Title: Proteome of cultured human aortic valve interstitial cells in pro-calcifying medium (1 to 420 of 7577)

Valve interstitial cells are the fibroblast-like cells that fill the aortic valve leaflets. In calcific aortic valve disease they take on myofibroblast- and osteoblast-like features and lay down mineral. Here, cultured human valve interstitial cells were kept in a pro-calcifying medium with or without niclosamide, an anthelmintic drug that uncouples mitochondria and has been reported to protect vascular smooth muscle cells from calcification. This page pools all conditions into a single profile of the cells.

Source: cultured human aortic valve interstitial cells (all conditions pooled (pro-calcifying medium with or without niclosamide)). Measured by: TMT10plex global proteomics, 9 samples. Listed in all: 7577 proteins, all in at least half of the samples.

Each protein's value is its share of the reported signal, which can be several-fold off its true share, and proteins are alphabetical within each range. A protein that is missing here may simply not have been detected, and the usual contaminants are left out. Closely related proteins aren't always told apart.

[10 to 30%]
• VIM Vimentin

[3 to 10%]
• ACTB Actin, cytoplasmic 1

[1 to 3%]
• AHNAK Neuroblast differentiation-associated protein AHNAK
• ANXA2/ANXA2P2 Annexin A2
• FN1 Fibronectin
• MYH9 Myosin-9
• P4HB Protein disulfide-isomerase

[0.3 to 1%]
• ACTA2/ACTG2 Actin, aortic smooth muscle
• CALR Calreticulin
• CD63 CD63 antigen
• CKAP4 Cytoskeleton-associated protein 4
• FLNA Filamin-A
• FLNC Filamin-C
• GAPDH Glyceraldehyde-3-phosphate dehydrogenase
• H2BC4/H2BC14/H2BC15/… Histone H2B type 1-C/E/F/G/I
• H3C15/H3-4/H3C1 Histone H3.2
• HSP90B1 Endoplasmin
• HSPA5 Endoplasmic reticulum chaperone BiP
• LGALS1 Galectin-1
• LMNA Prelamin-A/C
• MYH10 Myosin-10
• PDIA3 Protein disulfide-isomerase A3
• PKM Pyruvate kinase PKM
• PLEC Plectin
• PPIB Peptidyl-prolyl cis-trans isomerase B
• SLC25A6 ADP/ATP translocase 3
• SOD2 Superoxide dismutase [Mn], mitochondrial
• SPTAN1 Spectrin alpha chain, non-erythrocytic 1
• SPTBN1 Spectrin beta chain, non-erythrocytic 1
• TPM1 Tropomyosin alpha-1 chain

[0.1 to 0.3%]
• ACTN1 Alpha-actinin-1
• ACTN4 Alpha-actinin-4
• AHNAK2 Protein AHNAK2
• AKR1C3 Aldo-keto reductase family 1 member C3
• ALDOA Fructose-bisphosphate aldolase A
• ANXA1 Annexin A1
• ANXA5 Annexin A5
• ANXA6 Annexin A6
• ASPH Aspartyl/asparaginyl beta-hydroxylase
• ATP5F1A ATP synthase F(1) complex subunit alpha, mitochondrial
• ATP5F1B ATP synthase F(1) complex subunit beta, mitochondrial
• BCAP31 B-cell receptor-associated protein 31
• CACNA2D1 Voltage-dependent calcium channel subunit alpha-2/delta-1
• CALD1 Caldesmon
• CANX Calnexin
• CD44 CD44 antigen
• CD9 CD9 antigen
• CEMIP Cell migration-inducing and hyaluronan-binding protein
• CFL1 Cofilin-1
• CLTC Clathrin heavy chain 1
• CORO1C Coronin-1C
• CTSD Cathepsin D
• CYB5R3 NADH-cytochrome b5 reductase 3
• DPP4 Dipeptidyl peptidase 4
• DYNC1H1 Cytoplasmic dynein 1 heavy chain 1
• EEA1 Early endosome antigen 1
• EEF1A1/EEF1A1P5 Elongation factor 1-alpha 1
• EEF2 Elongation factor 2
• ENO1 Alpha-enolase
• FBLN2 Fibulin-2
• FLNB Filamin-B
• GANAB Neutral alpha-glucosidase AB
• H2AC14/H2AC12/H2AJ/… Histone H2A type 1-J
• H4C1 Histone H4
• HADHA Trifunctional enzyme subunit alpha, mitochondrial
• HADHB Trifunctional enzyme subunit beta, mitochondrial
• HK1 Hexokinase-1
• HMCN1 Hemicentin-1
• HNRNPA2B1 Heterogeneous nuclear ribonucleoproteins A2/B1
• HNRNPC Heterogeneous nuclear ribonucleoproteins C1/C2
• HNRNPK Heterogeneous nuclear ribonucleoprotein K
• HNRNPM Heterogeneous nuclear ribonucleoprotein M
• HNRNPU Heterogeneous nuclear ribonucleoprotein U
• HSP90AA1 Heat shock protein HSP 90-alpha
• HSPA8 Heat shock cognate 71 kDa protein
• HSPA9 Stress-70 protein, mitochondrial
• HSPD1 60 kDa heat shock protein, mitochondrial
• HSPE1 10 kDa heat shock protein, mitochondrial
• IMMT MICOS complex subunit MIC60
• IQGAP1 Ras GTPase-activating-like protein IQGAP1
• ITGB1 Integrin beta-1
• KTN1 Kinectin
• LMO7 LIM domain only protein 7
• LRP1 Prolow-density lipoprotein receptor-related protein 1
• LRPPRC Leucine-rich PPR motif-containing protein, mitochondrial
• MACF1 Microtubule-actin cross-linking factor 1, isoforms 1/2/3/4/5
• MAP1B Microtubule-associated protein 1B
• MAP4 Microtubule-associated protein 4
• MDH2 Malate dehydrogenase, mitochondrial
• MSN Moesin
• MVP Major vault protein
• MYOF Myoferlin
• NCL Nucleolin
• NPM1 Nucleophosmin
• PDIA4 Protein disulfide-isomerase A4
• PRKDC DNA-dependent protein kinase catalytic subunit
• RPL13A Large ribosomal subunit protein uL13
• RPL23A Large ribosomal subunit protein uL23
• RPL28 Large ribosomal subunit protein eL28
• RPL3 Large ribosomal subunit protein uL3
• RPN1 Dolichyl-diphosphooligosaccharide--protein glycosyltransferase subunit 1
• RPS27A Ubiquitin-ribosomal protein eS31 fusion protein
• RRBP1 Ribosome-binding protein 1
• RTN4 Reticulon-4
• S100A10 Protein S100-A10
• SCARB2 Lysosome membrane protein 2
• SERPINH1 Serpin H1
• SLC25A3 Solute carrier family 25 member 3
• SND1 Staphylococcal nuclease domain-containing protein 1
• TAGLN Transgelin
• TGM2 Protein-glutamine gamma-glutamyltransferase 2
• THBS1 Thrombospondin-1
• TKT Transketolase
• TLN1 Talin-1
• TPM2 Tropomyosin beta chain
• TPM4 Tropomyosin alpha-4 chain
• TUBA1A/TUBA3D/TUBA3C/… Tubulin alpha-1A chain
• TUBB4B Tubulin beta-4B chain
• TUFM Elongation factor Tu, mitochondrial
• VCL Vinculin
• VCP Transitional endoplasmic reticulum ATPase
• VDAC1 Non-selective voltage-gated ion channel VDAC1
• VDAC2 Non-selective voltage-gated ion channel VDAC2
• YWHAE 14-3-3 protein epsilon
• YWHAZ 14-3-3 protein zeta/delta

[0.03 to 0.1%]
• ACAA2 3-ketoacyl-CoA thiolase, mitochondrial
• ACADVL Very long-chain specific acyl-CoA dehydrogenase, mitochondrial
• ACAT1 Acetyl-CoA acetyltransferase, mitochondrial
• ACLY ATP-citrate synthase
• ACO2 Aconitate hydratase, mitochondrial
• ADAR Double-stranded RNA-specific adenosine deaminase
• AK3 GTP:AMP phosphotransferase AK3, mitochondrial
• AKAP12 A-kinase anchor protein 12
• AKR1B1 Aldo-keto reductase family 1 member B1
• ALDH18A1 Delta-1-pyrroline-5-carboxylate synthase
• ALDH1L2 Mitochondrial 10-formyltetrahydrofolate dehydrogenase
• ALDH2 Aldehyde dehydrogenase, mitochondrial
• ALDH3A2 Aldehyde dehydrogenase family 3 member A2
• ANK3 Ankyrin-3
• ANPEP Aminopeptidase N
• ANXA4 Annexin A4
• AP2A1 AP-2 complex subunit alpha-1
• AP2B1 AP-2 complex subunit beta
• APMAP Adipocyte plasma membrane-associated protein
• ARCN1 Coatomer subunit delta
• ARL6IP5 PRA1 family protein 3
• ARL8B ADP-ribosylation factor-like protein 8B
• ATAD3A ATPase family AAA domain-containing protein 3A
• ATL3 Atlastin-3
• ATP1A1 Sodium/potassium-transporting ATPase subunit alpha-1
• ATP2A2 Sarcoplasmic/endoplasmic reticulum calcium ATPase 2
• ATP2B4 Plasma membrane calcium-transporting ATPase 4
• ATP5F1C ATP synthase F(1) complex subunit gamma, mitochondrial
• ATP5PD ATP synthase peripheral stalk subunit d, mitochondrial
• ATP5PO ATP synthase peripheral stalk subunit OSCP, mitochondrial
• ATP6V0A1 V-type proton ATPase 116 kDa subunit a 1
• ATP6V1A V-type proton ATPase catalytic subunit A
• ATP6V1E1 V-type proton ATPase subunit E 1
• BASP1 Brain acid soluble protein 1
• CALU Calumenin
• CAMK2D Calcium/calmodulin-dependent protein kinase type II subunit delta
• CAND1 Cullin-associated NEDD8-dissociated protein 1
• CAP1 Adenylyl cyclase-associated protein 1
• CAV1 Caveolin-1
• CAVIN1 Caveolae-associated protein 1
• CCDC80 Coiled-coil domain-containing protein 80
• CCN2 CCN family member 2
• CCT2 T-complex protein 1 subunit beta
• CCT3 T-complex protein 1 subunit gamma
• CCT4 T-complex protein 1 subunit delta
• CCT5 T-complex protein 1 subunit epsilon
• CCT6A T-complex protein 1 subunit zeta
• CCT7 T-complex protein 1 subunit eta
• CCT8 T-complex protein 1 subunit theta
• CDH13 Cadherin-13
• CLTA Clathrin light chain A
• CNN3 Calponin-3
• COL12A1 Collagen alpha-1(XII) chain
• COL1A1 Collagen alpha-1(I) chain
• COL6A3 Collagen alpha-3(VI) chain
• COMT Catechol O-methyltransferase
• COPA Coatomer subunit alpha
• COPB1 Coatomer subunit beta
• COPB2 Coatomer subunit beta'
• COX4I1 Cytochrome c oxidase subunit 4 isoform 1, mitochondrial
• COX5A Cytochrome c oxidase subunit 5A, mitochondrial
• COX6C Cytochrome c oxidase subunit 6C
• CS Citrate synthase, mitochondrial
• CTNNA1 Catenin alpha-1
• CTNNB1 Catenin beta-1
• CTTN Src substrate cortactin
• CYB5R1 NADH-cytochrome b5 reductase 1
• DDOST Dolichyl-diphosphooligosaccharide--protein glycosyltransferase 48 kDa subunit
• DHX9 ATP-dependent RNA helicase A
• DLD Dihydrolipoyl dehydrogenase, mitochondrial
• DLST Dihydrolipoyllysine-residue succinyltransferase component of 2-oxoglutarate dehydrogenase complex, mitochondrial
• DNAH5 Dynein axonemal heavy chain 5
• DPYSL2 Dihydropyrimidinase-related protein 2
• DST Dystonin
• ECHS1 Enoyl-CoA hydratase, mitochondrial
• EDIL3 EGF-like repeat and discoidin I-like domain-containing protein 3
• EEF1B2 Elongation factor 1-beta
• EEF1G Elongation factor 1-gamma
• EHD2 EH domain-containing protein 2
• EIF3A Eukaryotic translation initiation factor 3 subunit A
• EIF4A1 Eukaryotic initiation factor 4A-I
• EIF4G1 Eukaryotic translation initiation factor 4 gamma 1
• EMILIN1 EMILIN-1
• EPB41L2 Band 4.1-like protein 2
• EPHX1 Epoxide hydrolase 1
• EPRS1 Bifunctional glutamate/proline--tRNA ligase
• ERP29 Endoplasmic reticulum resident protein 29
• ESYT1 Extended synaptotagmin-1
• ETFA Electron transfer flavoprotein subunit alpha, mitochondrial
• ETFB Electron transfer flavoprotein subunit beta
• FAP Prolyl endopeptidase FAP
• FASN Fatty acid synthase
• FBL rRNA 2'-O-methyltransferase fibrillarin
• FBN1 Fibrillin-1
• FH Fumarate hydratase, mitochondrial
• FKBP10 Peptidyl-prolyl cis-trans isomerase FKBP10
• FSCN1 Fascin
• FTH1 Ferritin heavy chain
• FTL Ferritin light chain
• FYCO1 FYVE and coiled-coil domain-containing protein 1
• G6PD Glucose-6-phosphate 1-dehydrogenase
• GARS1 Glycine--tRNA ligase
• GBA1 Lysosomal acid glucosylceramidase
• GCN1 Stalled ribosome sensor GCN1
• GLG1 Golgi apparatus protein 1
• GLS Glutaminase kidney isoform, mitochondrial
• GLUD1 Glutamate dehydrogenase 1, mitochondrial
• GNAI2 Guanine nucleotide-binding protein G(i) subunit alpha-2
• GNS N-acetylglucosamine-6-sulfatase
• GOLGB1 Golgin subfamily B member 1
• GORASP2 Golgi reassembly-stacking protein 2
• GOT2 Aspartate aminotransferase, mitochondrial
• GSN Gelsolin
• GSTP1 Glutathione S-transferase P
• H1-2 Histone H1.2
• HDLBP Vigilin
• HEXB Beta-hexosaminidase subunit beta
• HLA-A HLA class I histocompatibility antigen, A alpha chain
• HNRNPA0 Heterogeneous nuclear ribonucleoprotein A0
• HNRNPA3 Heterogeneous nuclear ribonucleoprotein A3
• HNRNPD Heterogeneous nuclear ribonucleoprotein D0
• HNRNPUL2 Heterogeneous nuclear ribonucleoprotein U-like protein 2
• HSD17B12 Very-long-chain 3-oxoacyl-CoA reductase
• HSD17B4 Peroxisomal multifunctional enzyme type 2
• HSP90AB1 Heat shock protein HSP 90-beta
• HSPA1B/HSPA1A Heat shock 70 kDa protein 1B
• HSPA4 Heat shock 70 kDa protein 4
• HSPB1 Heat shock protein beta-1
• HSPG2 Basement membrane-specific heparan sulfate proteoglycan core protein
• HYOU1 Hypoxia up-regulated protein 1
• IARS2 Isoleucine--tRNA ligase, mitochondrial
• IDH1 Isocitrate dehydrogenase [NADP] cytoplasmic
• IDH2 Isocitrate dehydrogenase [NADP], mitochondrial
• IKBIP Inhibitor of nuclear factor kappa-B kinase-interacting protein
• ILF2 Interleukin enhancer-binding factor 2
• ILF3 Interleukin enhancer-binding factor 3
• ITGA11 Integrin alpha-11
• ITGA2 Integrin alpha-2
• ITGAV Integrin alpha-V
• ITPR3 Inositol 1,4,5-trisphosphate-gated calcium channel ITPR3
• KHSRP Far upstream element-binding protein 2
• KIF5B Kinesin-1 heavy chain
• KPNB1 Importin subunit beta-1
• KRT18 Keratin, type I cytoskeletal 18
• KRT7 Keratin, type II cytoskeletal 7
• LACTB Serine beta-lactamase-like protein LACTB, mitochondrial
• LAMB1 Laminin subunit beta-1
• LAMC1 Laminin subunit gamma-1
• LASP1 LIM and SH3 domain protein 1
• LDHA L-lactate dehydrogenase A chain
• LDHB L-lactate dehydrogenase B chain
• LIMA1 LIM domain and actin-binding protein 1
• LMNB1 Lamin-B1
• LMNB2 Lamin-B2
• LONP1 Lon protease homolog, mitochondrial
• LRPAP1 Alpha-2-macroglobulin receptor-associated protein
• LRRC59 Leucine-rich repeat-containing protein 59
• MAP1A Microtubule-associated protein 1A
• MDH1 Malate dehydrogenase, cytoplasmic
• MGST3 Glutathione S-transferase 3, mitochondrial
• MIA3 Transport and Golgi organization protein 1 homolog
• MMP14 Matrix metalloproteinase-14
• MPRIP Myosin phosphatase Rho-interacting protein
• MYL6 Myosin light polypeptide 6
• MYO1B Unconventional myosin-Ib
• MYO1C Unconventional myosin-Ic
• MYO1D Unconventional myosin-Id
• NDUFA4 Cytochrome c oxidase subunit NDUFA4
• NDUFS1 NADH-ubiquinone oxidoreductase 75 kDa subunit, mitochondrial
• NEXN Nexilin
• NME2/NME2P1 Nucleoside diphosphate kinase B
• NNT NAD(P) transhydrogenase, mitochondrial
• NONO Non-POU domain-containing octamer-binding protein
• NPC2 NPC intracellular cholesterol transporter 2
• NPEPPS Puromycin-sensitive aminopeptidase
• NT5E 5'-nucleotidase
• NUCB1 Nucleobindin-1
• NUMA1 Nuclear mitotic apparatus protein 1
• OGDH 2-oxoglutarate dehydrogenase complex component E1
• OPA1 Dynamin-like GTPase OPA1, mitochondrial
• OXCT1 Succinyl-CoA:3-ketoacid coenzyme A transferase 1, mitochondrial
• P4HA1 Prolyl 4-hydroxylase subunit alpha-1
• PABPC1/PABPC3 Polyadenylate-binding protein 1
• PALM2AKAP2 PALM2-AKAP2 fusion protein
• PARK7 Parkinson disease protein 7
• PCYOX1 Prenylcysteine oxidase 1
• PDCD6IP Programmed cell death 6-interacting protein
• PDIA6 Protein disulfide-isomerase A6
• PDLIM5 PDZ and LIM domain protein 5
• PFKP ATP-dependent 6-phosphofructokinase, platelet type
• PGD 6-phosphogluconate dehydrogenase, decarboxylating
• PGK1 Phosphoglycerate kinase 1
• PHB1 Prohibitin 1
• PHB2 Prohibitin-2
• PITRM1 Presequence protease, mitochondrial
• PLOD1 Procollagen-lysine,2-oxoglutarate 5-dioxygenase 1
• PLS3 Plastin-3
• PML Protein PML
• PPIA Peptidyl-prolyl cis-trans isomerase A
• PPP1R12A Protein phosphatase 1 regulatory subunit 12A
• PRDX1 Peroxiredoxin-1
• PRDX5 Peroxiredoxin-5, mitochondrial
• PRKCA Protein kinase C alpha type
• PRKCSH Glucosidase 2 subunit beta
• PRPF8 Pre-mRNA-processing-splicing factor 8
• PSAP Prosaposin
• PSMD1 26S proteasome non-ATPase regulatory subunit 1
• RAB10 Ras-related protein Rab-10
• RAB7A Ras-related protein Rab-7a
• RACK1 Small ribosomal subunit protein RACK1
• RAI14 Ankycorbin
• RAP1B/RAP1BL Ras-related protein Rap-1b
• RARS1 Arginine--tRNA ligase, cytoplasmic
• RBMX RNA-binding motif protein, X chromosome
• RCN1 Reticulocalbin-1
• RETSAT All-trans-retinol 13,14-reductase
• RHOA Transforming protein RhoA
• RNH1 Ribonuclease inhibitor
• RPL10 Large ribosomal subunit protein uL16
• RPL10A Large ribosomal subunit protein uL1
• RPL12 Large ribosomal subunit protein uL11
• RPL13 Large ribosomal subunit protein eL13
• RPL15 Large ribosomal subunit protein eL15
• RPL17 Large ribosomal subunit protein uL22
• RPL23 Large ribosomal subunit protein uL14
• RPL26 Large ribosomal subunit protein uL24
• RPL27 Large ribosomal subunit protein eL27
• RPL35A Large ribosomal subunit protein eL33
• RPL4 Large ribosomal subunit protein uL4
• RPL6 Large ribosomal subunit protein eL6
• RPL7 Large ribosomal subunit protein uL30
• RPL7A Large ribosomal subunit protein eL8
• RPL8 Large ribosomal subunit protein uL2
• RPLP0/RPLP0P6 Large ribosomal subunit protein uL10
• RPN2 Dolichyl-diphosphooligosaccharide--protein glycosyltransferase subunit 2
• RPS10 Small ribosomal subunit protein eS10
• RPS11 Small ribosomal subunit protein uS17
• RPS13 Small ribosomal subunit protein uS15
• RPS15A Small ribosomal subunit protein uS8
• RPS16 Small ribosomal subunit protein uS9
• RPS17 Small ribosomal subunit protein eS17
• RPS18 Small ribosomal subunit protein uS13
• RPS19 Small ribosomal subunit protein eS19
• RPS2 Small ribosomal subunit protein uS5
• RPS3 Small ribosomal subunit protein uS3
• RPS3A Small ribosomal subunit protein eS1
• RPS4X Small ribosomal subunit protein eS4, X isoform
• RPS7 Small ribosomal subunit protein eS7
• RPS9 Small ribosomal subunit protein uS4
• SCP2 Sterol carrier protein 2
• SDHA Succinate dehydrogenase [ubiquinone] flavoprotein subunit, mitochondrial
• SEC22B Vesicle-trafficking protein SEC22b
• SEPTIN7 Septin-7
• SERBP1 SERPINE1 mRNA-binding protein 1
• SERPINE1 Plasminogen activator inhibitor 1
• SERPINE2 Glia-derived nexin
• SF3B2 Splicing factor 3B subunit 2
• SFPQ Splicing factor, proline- and glutamine-rich
• SLC25A24 Mitochondrial adenyl nucleotide antiporter SLC25A24
• SNX3 Sorting nexin-3
• SOD1 Superoxide dismutase [Cu-Zn]
• SP100 Nuclear autoantigen Sp-100
• SQOR Sulfide:quinone oxidoreductase, mitochondrial
• SRPRA Signal recognition particle receptor subunit alpha
• SSB Lupus La protein
• STAT1 Signal transducer and activator of transcription 1-alpha/beta
• STIP1 Stress-induced-phosphoprotein 1
• STT3A Dolichyl-diphosphooligosaccharide--protein glycosyltransferase subunit STT3A
• SUCLA2 Succinate--CoA ligase [ADP-forming] subunit beta, mitochondrial
• SVIL Supervillin
• SYNCRIP Heterogeneous nuclear ribonucleoprotein Q
• TAGLN2 Transgelin-2
• TALDO1 Transaldolase
• TECR Very-long-chain enoyl-CoA reductase
• TFRC Transferrin receptor protein 1
• TOMM70 Mitochondrial import receptor subunit TOM70
• TPI1 Triosephosphate isomerase
• TPM3 Tropomyosin alpha-3 chain
• TPR Nucleoprotein TPR
• TRIM28 Transcription intermediary factor 1-beta
• TXN Thioredoxin
• TXNDC5 Thioredoxin domain-containing protein 5
• TXNRD1 Thioredoxin reductase 1, cytoplasmic
• UACA Uveal autoantigen with coiled-coil domains and ankyrin repeats
• UBA1 Ubiquitin-like modifier-activating enzyme 1
• UCHL1 Ubiquitin carboxyl-terminal hydrolase isozyme L1
• UGGT1 UDP-glucose:glycoprotein glucosyltransferase 1
• UQCRC1 Cytochrome b-c1 complex subunit 1, mitochondrial
• UQCRC2 Cytochrome b-c1 complex subunit 2, mitochondrial
• UTRN Utrophin
• VAPA Vesicle-associated membrane protein-associated protein A
• VAT1 Synaptic vesicle membrane protein VAT-1 homolog
• WDR1 WD repeat-containing protein 1
• XRCC5 X-ray repair cross-complementing protein 5
• XRCC6 X-ray repair cross-complementing protein 6

Vimentin leads the list by a wide margin, followed by cytoplasmic actin, fibronectin and non-muscle myosins, with smooth muscle actin also among the abundant proteins. This fits a mesenchymal, partly myofibroblast-like cell type. ER folding chaperones such as protein disulfide-isomerase, BiP, calreticulin and cyclophilin B rank high, as expected for cells that secrete large amounts of extracellular matrix.